**Protein abundance in human K562 leukemia cells expressing inducible wild-type U2AF1 (rows 1–282 of 8462)**

K562 cells, derived from chronic myeloid leukemia, were engineered with a doxycycline-inducible wild-type U2AF1 transgene and induced for 7 days. U2AF1 is the small subunit of the U2 auxiliary factor, which binds the AG dinucleotide at the 3' splice site during spliceosome assembly. These cells serve as the wild-type control for the U2AF1 S34F mutant found recurrently in myeloid neoplasms.

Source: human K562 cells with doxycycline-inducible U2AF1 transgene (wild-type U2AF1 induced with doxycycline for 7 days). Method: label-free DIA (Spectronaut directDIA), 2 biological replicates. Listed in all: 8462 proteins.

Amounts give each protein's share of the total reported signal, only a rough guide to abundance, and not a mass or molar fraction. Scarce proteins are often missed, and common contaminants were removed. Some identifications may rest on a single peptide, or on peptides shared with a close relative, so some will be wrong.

| rank | gene name | protein | abundance (%) |
| --- | --- | --- | --- |
| 1 | H4C1 | Histone H4 | 1.8 |
| 2 | H2BC12/H2BC12L | Histone H2B type 1-K | 1.6 |
| 3 | ACTB | Actin, cytoplasmic 1 | 1.5 |
| 4 | H1-4 | Histone H1.4 | 1.3 |
| 5 | H3C1 | Histone H3.1 | 0.93 |
| 6 | EEF1A1 | Elongation factor 1-alpha 1 | 0.89 |
| 7 | ENO1 | Alpha-enolase | 0.82 |
| 8 | H2AC4/H2AC25/H2AC6 | Histone H2A type 1-B/E | 0.75 |
| 9 | HSP90AB1 | Heat shock protein HSP 90-beta | 0.72 |
| 10 | TUBA1B | Tubulin alpha-1B chain | 0.66 |
| 11 | LDHA | L-lactate dehydrogenase A chain | 0.66 |
| 12 | HSPA1A/HSPA1B | Heat shock 70 kDa protein 1A | 0.63 |
| 13 | ALDOA | Fructose-bisphosphate aldolase A | 0.52 |
| 14 | HSPE1 | 10 kDa heat shock protein, mitochondrial | 0.43 |
| 15 | NPM1 | Nucleophosmin | 0.41 |
| 16 | CFL1 | Cofilin-1 | 0.4 |
| 17 | VIM | Vimentin | 0.39 |
| 18 | PRDX1 | Peroxiredoxin-1 | 0.39 |
| 19 | RPS27A | Ubiquitin-ribosomal protein eS31 fusion protein | 0.39 |
| 20 | PKM | Pyruvate kinase PKM | 0.38 |
| 21 | PPIA | Peptidyl-prolyl cis-trans isomerase A | 0.37 |
| 22 | TUBB4B | Tubulin beta-4B chain | 0.36 |
| 23 | HNRNPA2B1 | Heterogeneous nuclear ribonucleoproteins A2/B1 | 0.34 |
| 24 | HSPA8 | Heat shock cognate 71 kDa protein | 0.33 |
| 25 | GAPDH | Glyceraldehyde-3-phosphate dehydrogenase | 0.31 |
| 26 | PRDX6 | Peroxiredoxin-6 | 0.3 |
| 27 | ATP5F1A | ATP synthase F(1) complex subunit alpha, mitochondrial | 0.29 |
| 28 | PFN1 | Profilin-1 | 0.27 |
| 29 | RPS25 | Small ribosomal subunit protein eS25 | 0.27 |
| 30 | MDH2 | Malate dehydrogenase, mitochondrial | 0.26 |
| 31 | HNRNPC | Heterogeneous nuclear ribonucleoproteins C1/C2 | 0.26 |
| 32 | ATP5F1B | ATP synthase F(1) complex subunit beta, mitochondrial | 0.26 |
| 33 | TRAP1 | Heat shock protein 75 kDa, mitochondrial | 0.25 |
| 34 | CLIC1 | Chloride intracellular channel protein 1 | 0.25 |
| 35 | YWHAB | 14-3-3 protein beta/alpha | 0.25 |
| 36 | HSPD1 | 60 kDa heat shock protein, mitochondrial | 0.25 |
| 37 | RAN | GTP-binding nuclear protein Ran | 0.24 |
| 38 | HNRNPK | Heterogeneous nuclear ribonucleoprotein K | 0.23 |
| 39 | HNRNPDL | Heterogeneous nuclear ribonucleoprotein D-like | 0.23 |
| 40 | HSP90B1 | Endoplasmin | 0.23 |
| 41 | PGK1 | Phosphoglycerate kinase 1 | 0.22 |
| 42 | TMSB4X | Thymosin beta-4 | 0.22 |
| 43 | RANBP1 | Ran-specific GTPase-activating protein | 0.22 |
| 44 | HNRNPD | Heterogeneous nuclear ribonucleoprotein D0 | 0.22 |
| 45 | MIF | Macrophage migration inhibitory factor | 0.21 |
| 46 | TUBB | Tubulin beta chain | 0.21 |
| 47 | HSP90AA1 | Heat shock protein HSP 90-alpha | 0.21 |
| 48 | HSPA5 | Endoplasmic reticulum chaperone BiP | 0.21 |
| 49 | CCT3 | T-complex protein 1 subunit gamma | 0.2 |
| 50 | LDHB | L-lactate dehydrogenase B chain | 0.2 |
| 51 | RPS18 | Small ribosomal subunit protein uS13 | 0.2 |
| 52 | RDX | Radixin | 0.2 |
| 53 | TPI1 | Triosephosphate isomerase | 0.2 |
| 54 | PDIA3 | Protein disulfide-isomerase A3 | 0.19 |
| 55 | HNRNPA1 | Heterogeneous nuclear ribonucleoprotein A1 | 0.19 |
| 56 | EEF2 | Elongation factor 2 | 0.18 |
| 57 | DDX39B | Spliceosome RNA helicase DDX39B | 0.17 |
| 58 | ANXA1 | Annexin A1 | 0.17 |
| 59 | STMN1 | Stathmin | 0.17 |
| 60 | FSCN1 | Fascin | 0.17 |
| 61 | H1-5 | Histone H1.5 | 0.17 |
| 62 | RPLP2 | Large ribosomal subunit protein P2 | 0.17 |
| 63 | NCL | Nucleolin | 0.17 |
| 64 | NME2 | Nucleoside diphosphate kinase B | 0.17 |
| 65 | HSPA9 | Stress-70 protein, mitochondrial | 0.17 |
| 66 | KRT8 | Keratin, type II cytoskeletal 8 | 0.16 |
| 67 | RPS6 | Small ribosomal subunit protein eS6 | 0.16 |
| 68 | FAU | Ubiquitin-like FUBI-ribosomal protein eS30 fusion protein | 0.16 |
| 69 | RPS4X | Small ribosomal subunit protein eS4, X isoform | 0.16 |
| 70 | RPL6 | Large ribosomal subunit protein eL6 | 0.16 |
| 71 | PTMA | Prothymosin alpha | 0.15 |
| 72 | CALR | Calreticulin | 0.15 |
| 73 | ALDOC | Fructose-bisphosphate aldolase C | 0.15 |
| 74 | RPL27A | Large ribosomal subunit protein uL15 | 0.15 |
| 75 | EIF4A1 | Eukaryotic initiation factor 4A-I | 0.15 |
| 76 | RPL7 | Large ribosomal subunit protein uL30 | 0.15 |
| 77 | TALDO1 | Transaldolase | 0.14 |
| 78 | LGALS1 | Galectin-1 | 0.14 |
| 79 | H1-2 | Histone H1.2 | 0.14 |
| 80 | HNRNPU | Heterogeneous nuclear ribonucleoprotein U | 0.14 |
| 81 | RPS19 | Small ribosomal subunit protein eS19 | 0.14 |
| 82 | PA2G4 | Proliferation-associated protein 2G4 | 0.14 |
| 83 | CCT8 | T-complex protein 1 subunit theta | 0.14 |
| 84 | EIF5A | Eukaryotic translation initiation factor 5A-1 | 0.14 |
| 85 | PRDX2 | Peroxiredoxin-2 | 0.13 |
| 86 | PKLR | Pyruvate kinase PKLR | 0.13 |
| 87 | RACK1 | Small ribosomal subunit protein RACK1 | 0.13 |
| 88 | RPL4 | Large ribosomal subunit protein uL4 | 0.13 |
| 89 | PCBP2 | Poly(rC)-binding protein 2 | 0.13 |
| 90 | STIP1 | Stress-induced-phosphoprotein 1 | 0.13 |
| 91 | RPS8 | Small ribosomal subunit protein eS8 | 0.13 |
| 92 | RPS3 | Small ribosomal subunit protein uS3 | 0.13 |
| 93 | RPS2 | Small ribosomal subunit protein uS5 | 0.13 |
| 94 | RPS14 | Small ribosomal subunit protein uS11 | 0.13 |
| 95 | PTGES3 | Prostaglandin E synthase 3 | 0.13 |
| 96 | RPSA | Small ribosomal subunit protein uS2 | 0.13 |
| 97 | PCBP1 | Poly(rC)-binding protein 1 | 0.13 |
| 98 | YWHAZ | 14-3-3 protein zeta/delta | 0.13 |
| 99 | RPS3A | Small ribosomal subunit protein eS1 | 0.13 |
| 100 | RPL30 | Large ribosomal subunit protein eL30 | 0.12 |
| 101 | RPL18 | Large ribosomal subunit protein eL18 | 0.12 |
| 102 | BLVRB | Flavin reductase (NADPH) | 0.12 |
| 103 | RPL12 | Large ribosomal subunit protein uL11 | 0.12 |
| 104 | GSTP1 | Glutathione S-transferase P | 0.12 |
| 105 | NFKB2 | Nuclear factor NF-kappa-B p100 subunit | 0.12 |
| 106 | GART | Trifunctional purine biosynthetic protein adenosine-3 | 0.12 |
| 107 | UBE2L3 | Ubiquitin-conjugating enzyme E2 L3 | 0.12 |
| 108 | RPL13 | Large ribosomal subunit protein eL13 | 0.12 |
| 109 | RPS5 | Small ribosomal subunit protein uS7 | 0.12 |
| 110 | TPM4 | Tropomyosin alpha-4 chain | 0.12 |
| 111 | TXN | Thioredoxin | 0.12 |
| 112 | HNRNPM | Heterogeneous nuclear ribonucleoprotein M | 0.12 |
| 113 | S100A11 | Protein S100-A11 | 0.12 |
| 114 | SNRPD3 | Small nuclear ribonucleoprotein Sm D3 | 0.12 |
| 115 | EEF1G | Elongation factor 1-gamma | 0.12 |
| 116 | ANP32A | Acidic leucine-rich nuclear phosphoprotein 32 family member A | 0.12 |
| 117 | KRT18 | Keratin, type I cytoskeletal 18 | 0.12 |
| 118 | DDX5 | Probable ATP-dependent RNA helicase DDX5 | 0.12 |
| 119 | SRSF3 | Serine/arginine-rich splicing factor 3 | 0.12 |
| 120 | RPL23 | Large ribosomal subunit protein uL14 | 0.12 |
| 121 | RPL7A | Large ribosomal subunit protein eL8 | 0.11 |
| 122 | MSN | Moesin | 0.11 |
| 123 | SET | Protein SET | 0.11 |
| 124 | RPS9 | Small ribosomal subunit protein uS4 | 0.11 |
| 125 | CALM1/CALM2/CALM3 | Calmodulin-1 | 0.11 |
| 126 | SLC25A5 | ADP/ATP translocase 2 | 0.11 |
| 127 | CCT7 | T-complex protein 1 subunit eta | 0.11 |
| 128 | RPL23A | Large ribosomal subunit protein uL23 | 0.11 |
| 129 | ANXA2 | Annexin A2 | 0.11 |
| 130 | RPL22 | Large ribosomal subunit protein eL22 | 0.11 |
| 131 | CCT4 | T-complex protein 1 subunit delta | 0.11 |
| 132 | GPI | Glucose-6-phosphate isomerase | 0.11 |
| 133 | RPL31 | Large ribosomal subunit protein eL31 | 0.11 |
| 134 | RPLP0 | Large ribosomal subunit protein uL10 | 0.11 |
| 135 | HNRNPA3 | Heterogeneous nuclear ribonucleoprotein A3 | 0.11 |
| 136 | CKB | Creatine kinase B-type | 0.11 |
| 137 | PARK7 | Parkinson disease protein 7 | 0.11 |
| 138 | RBMX | RNA-binding motif protein, X chromosome | 0.11 |
| 139 | EFTUD2 | 116 kDa U5 small nuclear ribonucleoprotein component | 0.1 |
| 140 | RPS13 | Small ribosomal subunit protein uS15 | 0.1 |
| 141 | LRRC59 | Leucine-rich repeat-containing protein 59 | 0.1 |
| 142 | RPS20 | Small ribosomal subunit protein uS10 | 0.1 |
| 143 | CCT5 | T-complex protein 1 subunit epsilon | 0.1 |
| 144 | RPL11 | Large ribosomal subunit protein uL5 | 0.1 |
| 145 | OAT | Ornithine aminotransferase, mitochondrial | 0.1 |
| 146 | TAGLN2 | Transgelin-2 | 0.1 |
| 147 | TCP1 | T-complex protein 1 subunit alpha | 0.1 |
| 148 | LCP1 | Plastin-2 | 0.1 |
| 149 | CYCS | Cytochrome c | 0.1 |
| 150 | RPS16 | Small ribosomal subunit protein uS9 | 0.1 |
| 151 | RPS15A | Small ribosomal subunit protein uS8 | 0.099 |
| 152 | RPL15 | Large ribosomal subunit protein eL15 | 0.099 |
| 153 | PDIA6 | Protein disulfide-isomerase A6 | 0.099 |
| 154 | RPL8 | Large ribosomal subunit protein uL2 | 0.098 |
| 155 | RPL28 | Large ribosomal subunit protein eL28 | 0.097 |
| 156 | CLTC | Clathrin heavy chain 1 | 0.097 |
| 157 | ACTN1 | Alpha-actinin-1 | 0.097 |
| 158 | TUFM | Elongation factor Tu, mitochondrial | 0.097 |
| 159 | RPL19 | Large ribosomal subunit protein eL19 | 0.096 |
| 160 | RPS12 | Small ribosomal subunit protein eS12 | 0.096 |
| 161 | MDH1 | Malate dehydrogenase, cytoplasmic | 0.096 |
| 162 | CCT6A | T-complex protein 1 subunit zeta | 0.096 |
| 163 | PABPC1 | Polyadenylate-binding protein 1 | 0.095 |
| 164 | SOD1 | Superoxide dismutase [Cu-Zn] | 0.095 |
| 165 | RPL35 | Large ribosomal subunit protein uL29 | 0.095 |
| 166 | RPS28 | Small ribosomal subunit protein eS28 | 0.095 |
| 167 | ST13 | Hsc70-interacting protein | 0.095 |
| 168 | POLA1 | DNA polymerase alpha catalytic subunit | 0.094 |
| 169 | VDAC2 | Non-selective voltage-gated ion channel VDAC2 | 0.094 |
| 170 | ENO2 | Gamma-enolase | 0.092 |
| 171 | RPL35A | Large ribosomal subunit protein eL33 | 0.092 |
| 172 | LRPPRC | Leucine-rich PPR motif-containing protein, mitochondrial | 0.092 |
| 173 | SRSF1 | Serine/arginine-rich splicing factor 1 | 0.092 |
| 174 | PPIB | Peptidyl-prolyl cis-trans isomerase B | 0.092 |
| 175 | SSB | Lupus La protein | 0.091 |
| 176 | GSTO1 | Glutathione S-transferase omega-1 | 0.091 |
| 177 | SUB1 | Activated RNA polymerase II transcriptional coactivator p15 | 0.09 |
| 178 | LMNA | Prelamin-A/C | 0.09 |
| 179 | DHX9 | ATP-dependent RNA helicase A | 0.089 |
| 180 | PIK3AP1 | Phosphoinositide 3-kinase adapter protein 1 | 0.089 |
| 181 | GDI2 | Rab GDP dissociation inhibitor beta | 0.086 |
| 182 | HNRNPH1 | Heterogeneous nuclear ribonucleoprotein H | 0.085 |
| 183 | PHB1 | Prohibitin 1 | 0.085 |
| 184 | RPS26 | Small ribosomal subunit protein eS26 | 0.085 |
| 185 | CANX | Calnexin | 0.084 |
| 186 | RPL10 | Large ribosomal subunit protein uL16 | 0.084 |
| 187 | P4HB | Protein disulfide-isomerase | 0.084 |
| 188 | RPL10A | Large ribosomal subunit protein uL1 | 0.084 |
| 189 | SLC25A3 | Solute carrier family 25 member 3 | 0.084 |
| 190 | AHNAK | Neuroblast differentiation-associated protein AHNAK | 0.084 |
| 191 | SFPQ | Splicing factor, proline- and glutamine-rich | 0.084 |
| 192 | RPS11 | Small ribosomal subunit protein uS17 | 0.083 |
| 193 | CMBL | Carboxymethylenebutenolidase homolog | 0.082 |
| 194 | TKT | Transketolase | 0.082 |
| 195 | HSPA4 | Heat shock 70 kDa protein 4 | 0.082 |
| 196 | ACTN4 | Alpha-actinin-4 | 0.082 |
| 197 | RPL34 | Large ribosomal subunit protein eL34 | 0.082 |
| 198 | DDX21 | Nucleolar RNA helicase 2 | 0.081 |
| 199 | PEBP1 | Phosphatidylethanolamine-binding protein 1 | 0.081 |
| 200 | PARP1 | Poly [ADP-ribose] polymerase 1 | 0.081 |
| 201 | SRSF2 | Serine/arginine-rich splicing factor 2 | 0.081 |
| 202 | UBE2N | Ubiquitin-conjugating enzyme E2 N | 0.08 |
| 203 | YWHAG | 14-3-3 protein gamma | 0.08 |
| 204 | HINT1 | Adenosine 5'-monophosphoramidase HINT1 | 0.08 |
| 205 | LMNB2 | Lamin-B2 | 0.079 |
| 206 | SEPTIN9 | Septin-9 | 0.079 |
| 207 | PAICS | Bifunctional phosphoribosylaminoimidazole carboxylase/phosphoribosylaminoimidazole succinocarboxamide synthetase | 0.078 |
| 208 | PGAM1 | Phosphoglycerate mutase 1 | 0.078 |
| 209 | RPL27 | Large ribosomal subunit protein eL27 | 0.077 |
| 210 | HSPB1 | Heat shock protein beta-1 | 0.076 |
| 211 | ANP32B | Acidic leucine-rich nuclear phosphoprotein 32 family member B | 0.076 |
| 212 | SUMO2 | Small ubiquitin-related modifier 2 | 0.076 |
| 213 | RPL17 | Large ribosomal subunit protein uL22 | 0.076 |
| 214 | SND1 | Staphylococcal nuclease domain-containing protein 1 | 0.076 |
| 215 | RPS10 | Small ribosomal subunit protein eS10 | 0.076 |
| 216 | C1QBP | Complement component 1 Q subcomponent-binding protein, mitochondrial | 0.076 |
| 217 | FUS | RNA-binding protein FUS | 0.075 |
| 218 | CAP1 | Adenylyl cyclase-associated protein 1 | 0.075 |
| 219 | KHSRP | Far upstream element-binding protein 2 | 0.075 |
| 220 | NAP1L1 | Nucleosome assembly protein 1-like 1 | 0.075 |
| 221 | SERPINH1 | Serpin H1 | 0.075 |
| 222 | CCT2 | T-complex protein 1 subunit beta | 0.074 |
| 223 | VARS1 | Valine--tRNA ligase | 0.074 |
| 224 | CS | Citrate synthase, mitochondrial | 0.074 |
| 225 | HNRNPR | Heterogeneous nuclear ribonucleoprotein R | 0.074 |
| 226 | DUT | Deoxyuridine 5'-triphosphate nucleotidohydrolase, mitochondrial | 0.074 |
| 227 | RPL18A | Large ribosomal subunit protein eL20 | 0.073 |
| 228 | HMGN2 | Non-histone chromosomal protein HMG-17 | 0.072 |
| 229 | AHCY | Adenosylhomocysteinase | 0.072 |
| 230 | PRMT5 | Protein arginine N-methyltransferase 5 | 0.072 |
| 231 | RPL36 | Large ribosomal subunit protein eL36 | 0.072 |
| 232 | EEF1D | Elongation factor 1-delta | 0.072 |
| 233 | PRDX3 | Thioredoxin-dependent peroxide reductase, mitochondrial | 0.072 |
| 234 | RPL3 | Large ribosomal subunit protein uL3 | 0.071 |
| 235 | RPL13A | Large ribosomal subunit protein uL13 | 0.071 |
| 236 | TXNDC5 | Thioredoxin domain-containing protein 5 | 0.07 |
| 237 | TUBA3C/TUBA3D | Tubulin alpha-3C chain | 0.07 |
| 238 | CAPZA1 | F-actin-capping protein subunit alpha-1 | 0.069 |
| 239 | PRKDC | DNA-dependent protein kinase catalytic subunit | 0.069 |
| 240 | ILF2 | Interleukin enhancer-binding factor 2 | 0.068 |
| 241 | RPS7 | Small ribosomal subunit protein eS7 | 0.067 |
| 242 | HMGA1 | High mobility group protein HMG-I/HMG-Y | 0.067 |
| 243 | UBA1 | Ubiquitin-like modifier-activating enzyme 1 | 0.067 |
| 244 | ATP5PO | ATP synthase peripheral stalk subunit OSCP, mitochondrial | 0.066 |
| 245 | RPL24 | Large ribosomal subunit protein eL24 | 0.066 |
| 246 | IMPDH2 | Inosine-5'-monophosphate dehydrogenase 2 | 0.066 |
| 247 | HNRNPF | Heterogeneous nuclear ribonucleoprotein F | 0.066 |
| 248 | SSBP1 | Single-stranded DNA-binding protein, mitochondrial | 0.066 |
| 249 | VCP | Transitional endoplasmic reticulum ATPase | 0.065 |
| 250 | NONO | Non-POU domain-containing octamer-binding protein | 0.065 |
| 251 | EEF1B2 | Elongation factor 1-beta | 0.065 |
| 252 | ANXA5 | Annexin A5 | 0.064 |
| 253 | HNRNPL | Heterogeneous nuclear ribonucleoprotein L | 0.064 |
| 254 | FBL | rRNA 2'-O-methyltransferase fibrillarin | 0.064 |
| 255 | AK2 | Adenylate kinase 2, mitochondrial | 0.064 |
| 256 | SNRPD2 | Small nuclear ribonucleoprotein Sm D2 | 0.064 |
| 257 | PSMA1 | Proteasome subunit alpha type-1 | 0.064 |
| 258 | SRSF7 | Serine/arginine-rich splicing factor 7 | 0.064 |
| 259 | TARS1 | Threonine--tRNA ligase 1, cytoplasmic | 0.064 |
| 260 | NUDC | Nuclear migration protein nudC | 0.064 |
| 261 | KNL1 | Outer kinetochore KNL1 complex subunit KNL1 | 0.064 |
| 262 | RPS21 | Small ribosomal subunit protein eS21 | 0.063 |
| 263 | PSMA5 | Proteasome subunit alpha type-5 | 0.063 |
| 264 | NASP | Nuclear autoantigenic sperm protein | 0.063 |
| 265 | PLEC | Plectin | 0.063 |
| 266 | ARF1 | ADP-ribosylation factor 1 | 0.063 |
| 267 | PSAP | Prosaposin | 0.063 |
| 268 | SF3B1 | Splicing factor 3B subunit 1 | 0.062 |
| 269 | PDIA4 | Protein disulfide-isomerase A4 | 0.062 |
| 270 | ATP5F1C | ATP synthase F(1) complex subunit gamma, mitochondrial | 0.062 |
| 271 | KPNB1 | Importin subunit beta-1 | 0.062 |
| 272 | EIF2S1 | Eukaryotic translation initiation factor 2 subunit 1 | 0.062 |
| 273 | AARS1 | Alanine--tRNA ligase, cytoplasmic | 0.062 |
| 274 | VAPA | Vesicle-associated membrane protein-associated protein A | 0.062 |
| 275 | VDAC1 | Non-selective voltage-gated ion channel VDAC1 | 0.061 |
| 276 | RAB1B | Ras-related protein Rab-1B | 0.061 |
| 277 | DARS1 | Aspartate--tRNA ligase, cytoplasmic | 0.061 |
| 278 | H2AZ1/H2AZ2 | Histone H2A.Z | 0.061 |
| 279 | RBBP4 | Histone-binding protein RBBP4 | 0.061 |
| 280 | TBCA | Tubulin-specific chaperone A | 0.061 |
| 281 | EIF2S3 | Eukaryotic translation initiation factor 2 subunit 3 | 0.061 |
| 282 | BLVRA | Biliverdin reductase A | 0.061 |

Histones, cytoplasmic actin and elongation factor 1-alpha dominate, followed by glycolytic enzymes such as enolase, lactate dehydrogenase A and aldolase A. HSP90, HSP70 and mitochondrial chaperonins are prominent, along with hnRNP proteins involved in pre-mRNA processing. Thymosin beta-4 and vimentin are also abundant, consistent with a hematopoietic cell line.